Title: RuvB-like helicase (I79_016646) in Cricetulus griseus

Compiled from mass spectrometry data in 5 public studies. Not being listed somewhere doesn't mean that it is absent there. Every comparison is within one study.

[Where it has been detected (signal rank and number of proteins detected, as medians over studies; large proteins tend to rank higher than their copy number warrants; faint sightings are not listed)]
  CHO-K1GS cells — #280 of 4700 (1 study)
  CHO-K1 cells — #480 of 4400 (3 studies, 380 to 650)

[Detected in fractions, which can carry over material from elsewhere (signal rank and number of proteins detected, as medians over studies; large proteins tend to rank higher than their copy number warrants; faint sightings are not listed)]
  CHO cells, culture medium — #420 of 1400 (1 study)
  CHO cells, subcellular fractions pooled — #760 of 4600 (1 study)